# Metabolites identified in an ethyl acetate extract of marine actinomycete strain PTE-020 from Estremadura Spur sediments

Strain PTE-020 is one of 85 filamentous actinomycetes isolated from seafloor sediment, 200 to 350 m deep, in the pockmark field of the Estremadura Spur off Portugal. It was grown for 7 days in A1 liquid medium, a standard medium for marine actinomycetes. The whole culture broth was then extracted with ethyl acetate, which captures mainly mid-polarity secreted and cellular small molecules, and the extract was analysed by reversed-phase LC-MS/MS in positive ion mode. Compounds were named by matching fragmentation spectra to reference libraries.

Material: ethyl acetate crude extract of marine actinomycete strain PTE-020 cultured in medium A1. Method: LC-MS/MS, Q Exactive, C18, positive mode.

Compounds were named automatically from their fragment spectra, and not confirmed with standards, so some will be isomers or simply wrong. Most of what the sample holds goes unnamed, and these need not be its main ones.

* 5'-Methylthioinosine
* Cyclo(Trp-Pro)
* cyclo(Tyr-Pro)
* Lumichrome

Two of the named compounds, cyclo(Trp-Pro) and cyclo(Tyr-Pro), are cyclic dipeptides (diketopiperazines), which actinomycetes commonly make. Such dipeptides, and lumichrome, a breakdown product of riboflavin, can also come from the medium's yeast or peptone components, so their presence does not prove the strain made them.